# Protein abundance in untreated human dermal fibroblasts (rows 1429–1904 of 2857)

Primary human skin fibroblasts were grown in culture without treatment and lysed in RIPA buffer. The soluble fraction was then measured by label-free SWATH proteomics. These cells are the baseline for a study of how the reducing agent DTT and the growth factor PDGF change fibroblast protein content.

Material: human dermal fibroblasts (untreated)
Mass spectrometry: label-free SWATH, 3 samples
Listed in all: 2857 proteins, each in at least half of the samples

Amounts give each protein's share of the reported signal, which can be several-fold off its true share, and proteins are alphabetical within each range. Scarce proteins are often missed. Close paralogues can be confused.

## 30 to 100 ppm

| gene | protein |
| --- | --- |
| AACS | Acetoacetyl-CoA synthetase |
| ABCD3 | ATP-binding cassette sub-family D member 3 |
| ABCF1 | ATP-binding cassette sub-family F member 1 |
| ABI1 | Abl interactor 1 |
| ACAA1 | 3-ketoacyl-CoA thiolase, peroxisomal |
| ACIN1 | Apoptotic chromatin condensation inducer in the nucleus |
| ACP1 | Low molecular weight phosphotyrosine protein phosphatase |
| ACTL6A | Actin-like protein 6A |
| ACTR10 | Actin-related protein 10 |
| ADAM10 | Disintegrin and metalloproteinase domain-containing protein 10 |
| ADI1 | Acireductone dioxygenase |
| ADPGK | ADP-dependent glucokinase |
| ADPRS | ADP-ribosylhydrolase ARH3 |
| AGFG1 | Arf-GAP domain and FG repeat-containing protein 1 |
| AGL | Glycogen debranching enzyme |
| AGPS | Alkyldihydroxyacetonephosphate synthase, peroxisomal |
| AHCYL1 | S-adenosylhomocysteine hydrolase-like protein 1 |
| AK2 | Adenylate kinase 2, mitochondrial |
| AK4 | Adenylate kinase 4, mitochondrial |
| ALDH1B1 | Aldehyde dehydrogenase X, mitochondrial |
| ALDH4A1 | Delta-1-pyrroline-5-carboxylate dehydrogenase, mitochondrial |
| ALG2 | Alpha-1,3/1,6-mannosyltransferase ALG2 |
| ALG5 | Dolichyl-phosphate beta-glucosyltransferase |
| ANKRD13A | Ankyrin repeat domain-containing protein 13A |
| ANO6 | Anoctamin-6 |
| ANP32E | Acidic leucine-rich nuclear phosphoprotein 32 family member E |
| ANXA3 | Annexin A3 |
| AP3M1 | AP-3 complex subunit mu-1 |
| AP3S1 | AP-3 complex subunit sigma-1 |
| ARFIP1 | Arfaptin-1 |
| ARHGAP18 | Rho GTPase-activating protein 18 |
| ARHGAP35 | Rho GTPase-activating protein 35 |
| ARHGEF1 | Rho guanine nucleotide exchange factor 1 |
| ARL2 | ADP-ribosylation factor-like protein 2 |
| ARL3 | ADP-ribosylation factor-like protein 3 |
| ASMTL | Probable bifunctional dTTP/UTP pyrophosphatase/methyltransferase protein |
| ATP5MG | ATP synthase F(0) complex subunit g, mitochondrial |
| ATP5MK | ATP synthase F(0) complex subunit k, mitochondrial |
| ATP6V1D | V-type proton ATPase subunit D |
| ATP6V1H | V-type proton ATPase subunit H |
| ATXN10 | Ataxin-10 |
| BABAM2 | BRISC and BRCA1-A complex member 2 |
| BAG6 | Large proline-rich protein BAG6 |
| BCLAF1 | Bcl-2-associated transcription factor 1 |
| BDH1 | D-beta-hydroxybutyrate dehydrogenase, mitochondrial |
| BOLA2 | BolA-like protein 2 |
| BPNT2 | Golgi-resident adenosine 3',5'-bisphosphate 3'-phosphatase |
| BRK1 | Protein BRICK1 |
| BTF3 | Transcription factor BTF3 |
| BYSL | Bystin |
| C3 | Complement C3 |
| CAB39 | Calcium-binding protein 39 |
| CBS | Cystathionine beta-synthase |
| CC2D1A | Coiled-coil and C2 domain-containing protein 1A |
| CCDC22 | Coiled-coil domain-containing protein 22 |
| CCDC6 | Coiled-coil domain-containing protein 6 |
| CCDC88A | Girdin |
| CCN2 | CCN family member 2 |
| CD47 | Leukocyte surface antigen CD47 |
| CD9 | CD9 antigen |
| CDC42BPB | Serine/threonine-protein kinase MRCK beta |
| CDK1 | Cyclin-dependent kinase 1 |
| CELF1 | CUGBP Elav-like family member 1 |
| CERS2 | Ceramide synthase 2 |
| CHMP1A | Charged multivesicular body protein 1a |
| CHORDC1 | Cysteine and histidine-rich domain-containing protein 1 |
| CISD2 | CDGSH iron-sulfur domain-containing protein 2 |
| CLASP1 | CLIP-associating protein 1 |
| CLUH | Clustered mitochondria protein homolog |
| CMBL | Carboxymethylenebutenolidase homolog |
| CNBP | CCHC-type zinc finger nucleic acid binding protein |
| CNOT2 | CCR4-NOT transcription complex subunit 2 |
| CNPY4 | Protein canopy homolog 4 |
| COASY | Bifunctional coenzyme A synthase |
| COBLL1 | Cordon-bleu protein-like 1 |
| COL15A1 | Collagen alpha-1(XV) chain |
| COL5A2 | Collagen alpha-2(V) chain |
| COPG2 | Coatomer subunit gamma-2 |
| COPS6 | COP9 signalosome complex subunit 6 |
| COPZ1 | Coatomer subunit zeta-1 |
| COX5B | Cytochrome c oxidase subunit 5B, mitochondrial |
| CPPED1 | Serine/threonine-protein phosphatase CPPED1 |
| CPSF3 | Cleavage and polyadenylation specificity factor subunit 3 |
| CRAT | Carnitine O-acetyltransferase |
| CRK | Adapter molecule crk |
| CSNK2A2 | Casein kinase II subunit alpha' |
| CTTNBP2NL | CTTNBP2 N-terminal-like protein |
| CUL3 | Cullin-3 |
| CYFIP2 | Cytoplasmic FMR1-interacting protein 2 |
| CYRIB | CYFIP-related Rac1 interactor B |
| DAG1 | Dystroglycan 1 |
| DAP3 | Small ribosomal subunit protein mS29 |
| DARS2 | Aspartate--tRNA ligase, mitochondrial |
| DCTD | Deoxycytidylate deaminase |
| DCTN6 | Dynactin subunit 6 |
| DDX42 | ATP-dependent RNA helicase DDX42 |
| DERA | Deoxyribose-phosphate aldolase |
| DGKA | Diacylglycerol kinase alpha |
| DHCR7 | 7-dehydrocholesterol reductase |
| DHX30 | ATP-dependent RNA helicase DHX30 |
| DHX36 | ATP-dependent DNA/RNA helicase DHX36 |
| DIS3 | Exosome complex exonuclease RRP44 |
| DNAAF5 | Dynein axonemal assembly factor 5 |
| DNAJB1 | DnaJ homolog subfamily B member 1 |
| DNAJB4 | DnaJ homolog subfamily B member 4 |
| DNAJC11 | DnaJ homolog subfamily C member 11 |
| DNAJC7 | DnaJ homolog subfamily C member 7 |
| DPP7 | Dipeptidyl peptidase 2 |
| DPP9 | Dipeptidyl peptidase 9 |
| DRG2 | Developmentally-regulated GTP-binding protein 2 |
| DST | Dystonin |
| EEF1E1 | Eukaryotic translation elongation factor 1 epsilon-1 |
| EFHD1 | EF-hand domain-containing protein D1 |
| EFHD2 | EF-hand domain-containing protein D2 |
| EHHADH | Peroxisomal bifunctional enzyme |
| EIF2AK2 | Interferon-induced, double-stranded RNA-activated protein kinase |
| EIF2S3 | Eukaryotic translation initiation factor 2 subunit 3 |
| EIF4A3 | Eukaryotic initiation factor 4A-III |
| ELMO2 | Engulfment and cell motility protein 2 |
| EMC2 | ER membrane protein complex subunit 2 |
| EMC7 | Endoplasmic reticulum membrane protein complex subunit 7 |
| ENOPH1 | Enolase-phosphatase E1 |
| EPN1 | Epsin-1 |
| EPPK1 | Epiplakin |
| EPS8L2 | Epidermal growth factor receptor kinase substrate 8-like protein 2 |
| EXOC2 | Exocyst complex component 2 |
| EXOC3 | Exocyst complex component 3 |
| EXOC4 | Exocyst complex component 4 |
| EXOC5 | Exocyst complex component 5 |
| EXOC7 | Exocyst complex component 7 |
| EXOSC10 | Exosome complex component 10 |
| EXOSC2 | Exosome complex component RRP4 |
| F13B | Coagulation factor XIII B chain |
| FARP1 | FERM, ARHGEF and pleckstrin domain-containing protein 1 |
| FBL | rRNA 2'-O-methyltransferase fibrillarin |
| FBXO22 | F-box only protein 22 |
| FCSK | L-fucose kinase |
| FDFT1 | Squalene synthase |
| FEN1 | Flap endonuclease 1 |
| FKBP8 | Peptidyl-prolyl cis-trans isomerase FKBP8 |
| FRMD6 | FERM domain-containing protein 6 |
| FTSJ3 | pre-rRNA 2'-O-ribose RNA methyltransferase FTSJ3 |
| FUCA1 | Tissue alpha-L-fucosidase |
| G3BP2 | Ras GTPase-activating protein-binding protein 2 |
| GET3 | ATPase GET3 |
| GIPC1 | PDZ domain-containing protein GIPC1 |
| GLIPR2 | Golgi-associated plant pathogenesis-related protein 1 |
| GLRX | Glutaredoxin-1 |
| GMPR2 | GMP reductase 2 |
| GNA13 | Guanine nucleotide-binding protein subunit alpha-13 |
| GNAQ | Guanine nucleotide-binding protein G(q) subunit alpha |
| GNB4 | Guanine nucleotide-binding protein subunit beta-4 |
| GNPDA1 | Glucosamine-6-phosphate deaminase 1 |
| GNPNAT1 | Glucosamine 6-phosphate N-acetyltransferase |
| GOLGA2 | Golgin subfamily A member 2 |
| GOLGA4 | Golgin subfamily A member 4 |
| GORASP2 | Golgi reassembly-stacking protein 2 |
| GRSF1 | G-rich sequence factor 1 |
| GSR | Glutathione reductase, mitochondrial |
| GSTT1 | Glutathione S-transferase theta-1 |
| GTPBP1 | GTP-binding protein 1 |
| GTPBP4 | GTP-binding protein 4 |
| H1-0 | Histone H1.0 |
| HBS1L | HBS1-like protein |
| HCFC1 | Host cell factor 1 |
| HDGFL2 | Hepatoma-derived growth factor-related protein 2 |
| HMGCS1 | Hydroxymethylglutaryl-CoA synthase, cytoplasmic |
| HMOX2 | Heme oxygenase 2 |
| HNRNPAB | Heterogeneous nuclear ribonucleoprotein A/B |
| HNRNPC | Heterogeneous nuclear ribonucleoproteins C1/C2 |
| HNRNPH2 | Heterogeneous nuclear ribonucleoprotein H2 |
| HNRNPLL | Heterogeneous nuclear ribonucleoprotein L-like |
| HSDL2 | Hydroxysteroid dehydrogenase-like protein 2 |
| HSPB7 | Heat shock protein beta-7 |
| HSPG2 | Basement membrane-specific heparan sulfate proteoglycan core protein |
| IFIT3 | Interferon-induced protein with tetratricopeptide repeats 3 |
| IGFBP5 | Insulin-like growth factor-binding protein 5 |
| IMPA1 | Inositol monophosphatase 1 |
| IMPDH1 | Inosine-5'-monophosphate dehydrogenase 1 |
| IPO4 | Importin-4 |
| IRF2BPL | Probable E3 ubiquitin-protein ligase IRF2BPL |
| IRGQ | Immunity-related GTPase family Q protein |
| ISG15 | Ubiquitin-like protein ISG15 |
| IST1 | IST1 homolog |
| ITGA1 | Integrin alpha-1 |
| KCTD12 | BTB/POZ domain-containing protein KCTD12 |
| KIF23 | Kinesin-like protein KIF23 |
| KPNA2 | Importin subunit alpha-1 |
| KPNA3 | Importin subunit alpha-4 |
| KPNA6 | Importin subunit alpha-7 |
| KRT5 | Keratin, type II cytoskeletal 5 |
| KRT75 | Keratin, type II cytoskeletal 75 |
| KYAT3 | Kynurenine--oxoglutarate transaminase 3 |
| LAMP2 | Lysosome-associated membrane glycoprotein 2 |
| LAMTOR1 | Ragulator complex protein LAMTOR1 |
| LBR | Delta(14)-sterol reductase LBR |
| LEMD2 | LEM domain-containing protein 2 |
| LIN7C | Protein lin-7 homolog C |
| LNPEP | Leucyl-cystinyl aminopeptidase |
| LRRFIP1 | Leucine-rich repeat flightless-interacting protein 1 |
| LRRFIP2 | Leucine-rich repeat flightless-interacting protein 2 |
| LSS | Lanosterol synthase |
| LUC7L2 | Putative RNA-binding protein Luc7-like 2 |
| LUM | Lumican |
| M6PR | Cation-dependent mannose-6-phosphate receptor |
| MAP1S | Microtubule-associated protein 1S |
| MAP2K2 | Dual specificity mitogen-activated protein kinase kinase 2 |
| MAP2K3 | Dual specificity mitogen-activated protein kinase kinase 3 |
| MAP3K20 | Mitogen-activated protein kinase kinase kinase 20 |
| MAP7D1 | MAP7 domain-containing protein 1 |
| MAT2B | Methionine adenosyltransferase 2 subunit beta |
| MCM4 | DNA replication licensing factor MCM4 |
| MCM7 | DNA replication licensing factor MCM7 |
| MCTS1 | Malignant T-cell-amplified sequence 1 |
| ME2 | NAD-dependent malic enzyme, mitochondrial |
| MEAK7 | MTOR-associated protein MEAK7 |
| METAP2 | Methionine aminopeptidase 2 |
| MICAL1 | [F-actin]-monooxygenase MICAL1 |
| MKI67 | Proliferation marker protein Ki-67 |
| MMP14 | Matrix metalloproteinase-14 |
| MOB4 | MOB-like protein phocein |
| MPST | 3-mercaptopyruvate sulfurtransferase |
| MPZL1 | Myelin protein zero-like protein 1 |
| MRE11 | Double-strand break repair protein MRE11 |
| MRI1 | Methylthioribose-1-phosphate isomerase |
| MRPL12 | Large ribosomal subunit protein bL12m |
| MRPS27 | Small ribosomal subunit protein mS27 |
| MRPS9 | Small ribosomal subunit protein uS9m |
| MTA2 | Metastasis-associated protein MTA2 |
| MTCH2 | Mitochondrial carrier homolog 2 |
| MTHFD2 | Bifunctional methylenetetrahydrofolate dehydrogenase/cyclohydrolase, mitochondrial |
| MYDGF | Myeloid-derived growth factor |
| MYG1 | MYG1 exonuclease |
| MYH11 | Myosin-11 |
| MYO1E | Unconventional myosin-Ie |
| MYO5A | Unconventional myosin-Va |
| MYO6 | Unconventional myosin-VI |
| NAA50 | N-alpha-acetyltransferase 50 |
| NAGA | Alpha-N-acetylgalactosaminidase |
| NAPG | Gamma-soluble NSF attachment protein |
| NCBP1 | Nuclear cap-binding protein subunit 1 |
| NCSTN | Nicastrin |
| NDUFA10 | NADH dehydrogenase [ubiquinone] 1 alpha subcomplex subunit 10, mitochondrial |
| NDUFA5 | NADH dehydrogenase [ubiquinone] 1 alpha subcomplex subunit 5 |
| NDUFB10 | NADH dehydrogenase [ubiquinone] 1 beta subcomplex subunit 10 |
| NDUFB11 | NADH dehydrogenase [ubiquinone] 1 beta subcomplex subunit 11, mitochondrial |
| NDUFB3 | NADH dehydrogenase [ubiquinone] 1 beta subcomplex subunit 3 |
| NDUFS5 | NADH dehydrogenase [ubiquinone] iron-sulfur protein 5 |
| NDUFV2 | NADH dehydrogenase [ubiquinone] flavoprotein 2, mitochondrial |
| NECAP2 | Adaptin ear-binding coat-associated protein 2 |
| NIBAN1 | Protein Niban 1 |
| NIT1 | Deaminated glutathione amidase |
| NIT2 | Omega-amidase NIT2 |
| NOTCH2 | Neurogenic locus notch homolog protein 2 |
| NRBP1 | Nuclear receptor-binding protein |
| NT5C2 | Cytosolic purine 5'-nucleotidase |
| NTPCR | Cancer-related nucleoside-triphosphatase |
| NUMA1 | Nuclear mitotic apparatus protein 1 |
| NUP160 | Nuclear pore complex protein Nup160 |
| NUP205 | Nuclear pore complex protein Nup205 |
| NUP214 | Nuclear pore complex protein Nup214 |
| NUP62 | Nuclear pore glycoprotein p62 |
| NUP98 | Nuclear pore complex protein Nup98-Nup96 |
| OPA1 | Dynamin-like GTPase OPA1, mitochondrial |
| OSBPL3 | Oxysterol-binding protein-related protein 3 |
| P3H3 | Prolyl 3-hydroxylase 3 |
| P3H4 | Endoplasmic reticulum protein SC65 |
| PACS1 | Phosphofurin acidic cluster sorting protein 1 |
| PAIP1 | Polyadenylate-binding protein-interacting protein 1 |
| PAPSS1 | Bifunctional 3'-phosphoadenosine 5'-phosphosulfate synthase 1 |
| PAWR | PRKC apoptosis WT1 regulator protein |
| PBXIP1 | Pre-B-cell leukemia transcription factor-interacting protein 1 |
| PCID2 | PCI domain-containing protein 2 |
| PCYT1A | Choline-phosphate cytidylyltransferase A |
| PEAK1 | Inactive tyrosine-protein kinase PEAK1 |
| PFAS | Phosphoribosylformylglycinamidine synthase |
| PFDN1 | Prefoldin subunit 1 |
| PGM5 | Phosphoglucomutase-like protein 5 |
| PHLDB2 | Pleckstrin homology-like domain family B member 2 |
| PHLPP1 | PH domain leucine-rich repeat-containing protein phosphatase 1 |
| PIK3C2A | Phosphatidylinositol 4-phosphate 3-kinase C2 domain-containing subunit alpha |
| PIN1 | Peptidyl-prolyl cis-trans isomerase NIMA-interacting 1 |
| PITPNA | Phosphatidylinositol transfer protein alpha isoform |
| PLBD2 | Putative phospholipase B-like 2 |
| PLCB3 | 1-phosphatidylinositol 4,5-bisphosphate phosphodiesterase beta-3 |
| PMPCA | Mitochondrial-processing peptidase subunit alpha |
| POFUT1 | GDP-fucose protein O-fucosyltransferase 1 |
| POFUT2 | GDP-fucose protein O-fucosyltransferase 2 |
| PON2 | Serum paraoxonase/arylesterase 2 |
| PPA2 | Inorganic pyrophosphatase 2, mitochondrial |
| PPFIA1 | Liprin-alpha-1 |
| PPM1F | Protein phosphatase 1F |
| PPM1G | Protein phosphatase 1G |
| PPP2R2A | Serine/threonine-protein phosphatase 2A 55 kDa regulatory subunit B alpha isoform |
| PPP2R5D | Serine/threonine-protein phosphatase 2A 56 kDa regulatory subunit delta isoform |
| PPP3CA | Protein phosphatase 3 catalytic subunit alpha |
| PPP6R3 | Serine/threonine-protein phosphatase 6 regulatory subunit 3 |
| PRKRA | Interferon-inducible double-stranded RNA-dependent protein kinase activator A |
| PRPF3 | U4/U6 small nuclear ribonucleoprotein Prp3 |
| PRPF4 | U4/U6 small nuclear ribonucleoprotein Prp4 |
| PRPF6 | Pre-mRNA-processing factor 6 |
| PRPS2 | Ribose-phosphate pyrophosphokinase 2 |
| PSPC1 | Paraspeckle component 1 |
| PTDSS1 | Phosphatidylserine synthase 1 |
| PTGIS | Prostacyclin synthase |
| PTPN23 | Tyrosine-protein phosphatase non-receptor type 23 |
| PTRHD1 | Putative peptidyl-tRNA hydrolase PTRHD1 |
| PYCARD | Apoptosis-associated speck-like protein containing a CARD |
| Q6ZSR9 | Uncharacterized protein FLJ45252 |
| QDPR | Dihydropteridine reductase |
| QKI | KH domain-containing RNA-binding protein QKI |
| RAB13 | Ras-related protein Rab-13 |
| RAB1B | Ras-related protein Rab-1B |
| RAB3GAP1 | Rab3 GTPase-activating protein catalytic subunit |
| RAB4A | Ras-related protein Rab-4A |
| RABL6 | Rab-like protein 6 |
| RAD23A | UV excision repair protein RAD23 homolog A |
| RANBP3 | Ran-binding protein 3 |
| RASA1 | Ras GTPase-activating protein 1 |
| RAVER1 | Ribonucleoprotein PTB-binding 1 |
| RBM39 | RNA-binding protein 39 |
| RBM8A | RNA-binding protein 8A |
| RCC1 | Regulator of chromosome condensation |
| RCN2 | Reticulocalbin-2 |
| RDH10 | Retinol dehydrogenase 10 |
| RDH13 | Retinol dehydrogenase 13 |
| RFTN1 | Raftlin |
| RHEB | GTP-binding protein Rheb |
| RICTOR | Rapamycin-insensitive companion of mTOR |
| RIN1 | Ras and Rab interactor 1 |
| RNF213 | E3 ubiquitin-protein ligase RNF213 |
| ROCK1 | Rho-associated protein kinase 1 |
| RPA1 | Replication protein A 70 kDa DNA-binding subunit |
| RPRD1B | Regulation of nuclear pre-mRNA domain-containing protein 1B |
| RPS4Y1 | Small ribosomal subunit protein eS4, Y isoform 1 |
| RPS6KA3 | Ribosomal protein S6 kinase alpha-3 |
| RUFY1 | RUN and FYVE domain-containing protein 1 |
| SART3 | Spliceosome associated factor 3, U4/U6 recycling protein |
| SCAMP3 | Secretory carrier-associated membrane protein 3 |
| SCPEP1 | Retinoid-inducible serine carboxypeptidase |
| SDHB | Succinate dehydrogenase [ubiquinone] iron-sulfur subunit, mitochondrial |
| SEC11A | Signal peptidase complex catalytic subunit SEC11A |
| SEC23B | Protein transport protein Sec23B |
| SEC62 | Translocation protein SEC62 |
| SERPINB8 | Serpin B8 |
| SERPINB9 | Serpin B9 |
| SERPINE1 | Plasminogen activator inhibitor 1 |
| SETD7 | Histone-lysine N-methyltransferase SETD7 |
| SF3A1 | Splicing factor 3A subunit 1 |
| SF3A3 | Splicing factor 3A subunit 3 |
| SF3B6 | Splicing factor 3B subunit 6 |
| SGTA | Small glutamine-rich tetratricopeptide repeat-containing protein alpha |
| SH3GLB2 | Endophilin-B2 |
| SIK3 | Serine/threonine-protein kinase SIK3 |
| SIPA1 | Signal-induced proliferation-associated protein 1 |
| SLC25A11 | Mitochondrial 2-oxoglutarate/malate carrier protein |
| SLC25A12 | Electrogenic aspartate/glutamate antiporter SLC25A12, mitochondrial |
| SLC25A4 | ADP/ATP translocase 1 |
| SLC30A7 | Zinc transporter 7 |
| SLC7A1 | High affinity cationic amino acid transporter 1 |
| SLC7A5 | Large neutral amino acids transporter small subunit 1 |
| SLFN5 | Schlafen family member 5 |
| SLIRP | SRA stem-loop-interacting RNA-binding protein, mitochondrial |
| SMC1A | Structural maintenance of chromosomes protein 1A |
| SMS | Spermine synthase |
| SMTN | Smoothelin |
| SNAP29 | Synaptosomal-associated protein 29 |
| SNRPE | Small nuclear ribonucleoprotein E |
| SNX17 | Sorting nexin-17 |
| SOD2 | Superoxide dismutase [Mn], mitochondrial |
| SORBS3 | Vinexin |
| SORD | Sorbitol dehydrogenase |
| SPAG9 | C-Jun-amino-terminal kinase-interacting protein 4 |
| SPATS2L | SPATS2-like protein |
| SPCS1 | Signal peptidase complex subunit 1 |
| SRC | Proto-oncogene tyrosine-protein kinase Src |
| SRP9 | Signal recognition particle 9 kDa protein |
| SRSF2 | Serine/arginine-rich splicing factor 2 |
| SRSF6 | Serine/arginine-rich splicing factor 6 |
| STAT2 | Signal transducer and activator of transcription 2 |
| STAT3 | Signal transducer and activator of transcription 3 |
| STIM1 | Stromal interaction molecule 1 |
| STING1 | Stimulator of interferon genes protein |
| STK10 | Serine/threonine-protein kinase 10 |
| STK39 | STE20/SPS1-related proline-alanine-rich protein kinase |
| STRN3 | Striatin-3 |
| STX12 | Syntaxin-12 |
| STXBP1 | Syntaxin-binding protein 1 |
| SUMO1 | Small ubiquitin-related modifier 1 |
| SYNJ2BP | Synaptojanin-2-binding protein |
| TBC1D13 | TBC1 domain family member 13 |
| TBC1D4 | TBC1 domain family member 4 |
| TBC1D5 | TBC1 domain family member 5 |
| TCOF1 | Treacle protein |
| THOP1 | Thimet oligopeptidase |
| TIPRL | TIP41-like protein |
| TKFC | Triokinase/FMN cyclase |
| TOLLIP | Toll-interacting protein |
| TOMM34 | Mitochondrial import receptor subunit TOM34 |
| TOMM40 | Mitochondrial import receptor subunit TOM40 homolog |
| TOP1 | DNA topoisomerase 1 |
| TOR1A | Torsin-1A |
| TP53I11 | Tumor protein p53-inducible protein 11 |
| TPBG | Trophoblast glycoprotein |
| TPMT | Thiopurine S-methyltransferase |
| TRA2B | Transformer-2 protein homolog beta |
| TRAPPC3 | Trafficking protein particle complex subunit 3 |
| TRIO | Triple functional domain protein |
| TSR1 | Pre-rRNA-processing protein TSR1 homolog |
| TTC1 | Tetratricopeptide repeat protein 1 |
| TUBA4A | Tubulin alpha-4A chain |
| TYMP | Thymidine phosphorylase |
| TYSND1 | Peroxisomal leader peptide-processing protease |
| UBE3A | Ubiquitin-protein ligase E3A |
| UBL4A | Ubiquitin-like protein 4A |
| UBTF | Nucleolar transcription factor 1 |
| UCHL3 | Ubiquitin carboxyl-terminal hydrolase isozyme L3 |
| UMPS | Uridine 5'-monophosphate synthase |
| UQCRFS1 | Cytochrome b-c1 complex subunit Rieske, mitochondrial |
| USP39 | Ubiquitin carboxyl-terminal hydrolase 39 |
| USP47 | Ubiquitin carboxyl-terminal hydrolase 47 |
| VAMP3 | Vesicle-associated membrane protein 3 |
| VAPB | Vesicle-associated membrane protein-associated protein B/C |
| VPS13D | Intermembrane lipid transfer protein VPS13D |
| VPS16 | Vacuolar protein sorting-associated protein 16 homolog |
| WASHC4 | WASH complex subunit 4 |
| WDFY1 | WD repeat and FYVE domain-containing protein 1 |
| WDR18 | WD repeat-containing protein 18 |
| WDR3 | WD repeat-containing protein 3 |
| WDR62 | WD repeat-containing protein 62 |
| YAP1 | Transcriptional coactivator YAP1 |

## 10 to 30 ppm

| gene | description |
| --- | --- |
| ACY1 | Aminoacylase-1 |
| AFG3L2 | Mitochondrial inner membrane m-AAA protease component AFG3L2 |
| AHNAK2 | Protein AHNAK2 |
| APOL2 | Apolipoprotein L2 |
| ARMCX3 | Armadillo repeat-containing X-linked protein 3 |
| ASCC2 | Activating signal cointegrator 1 complex subunit 2 |
| BCKDHA | 2-oxoisovalerate dehydrogenase subunit alpha, mitochondrial |
| C1S | Complement C1s subcomponent |
| CARHSP1 | Calcium-regulated heat-stable protein 1 |
| CD99 | CD99 antigen |
| CDH2 | Cadherin-2 |
| CEP170 | Centrosomal protein of 170 kDa |
| CORO7 | Coronin-7 |
| DDRGK1 | DDRGK domain-containing protein 1 |
| DPP4 | Dipeptidyl peptidase 4 |
| DTD1 | D-aminoacyl-tRNA deacylase 1 |
| EIF2B5 | Translation initiation factor eIF2B subunit epsilon |
| EMC6 | ER membrane protein complex subunit 6 |
| EPS15L1 | Epidermal growth factor receptor substrate 15-like 1 |
| ERLIN1 | Erlin-1 |
| GALE | UDP-glucose 4-epimerase |
| GIT1 | ARF GTPase-activating protein GIT1 |
| GRB2 | Growth factor receptor-bound protein 2 |
| GSDMD | Gasdermin-D |
| ITSN1 | Intersectin-1 |
| NAXD | ATP-dependent (S)-NAD(P)H-hydrate dehydratase |
| NIPSNAP1 | Protein NipSnap homolog 1 |
| OPTN | Optineurin |
| PIGS | GPI-anchor transamidase component PIGS |
| PKN1 | Serine/threonine-protein kinase N1 |
| PRKAA1 | 5'-AMP-activated protein kinase catalytic subunit alpha-1 |
| PTGES2 | Prostaglandin E synthase 2 |
| RAB1A | Ras-related protein Rab-1A |
| RBM25 | RNA-binding protein 25 |
| RTCA | RNA 3'-terminal phosphate cyclase |
| SLC4A7 | Sodium bicarbonate cotransporter 3 |
| SNRPC | U1 small nuclear ribonucleoprotein C |
| SRM | Spermidine synthase |
| SSH3 | Protein phosphatase Slingshot homolog 3 |
| STK38 | Serine/threonine-protein kinase 38 |
| STUB1 | E3 ubiquitin-protein ligase CHIP |
| TAB1 | TGF-beta-activated kinase 1 and MAP3K7-binding protein 1 |
| TMX4 | Thioredoxin-related transmembrane protein 4 |
| TSNAX | Translin-associated protein X |
| VPS13C | Intermembrane lipid transfer protein VPS13C |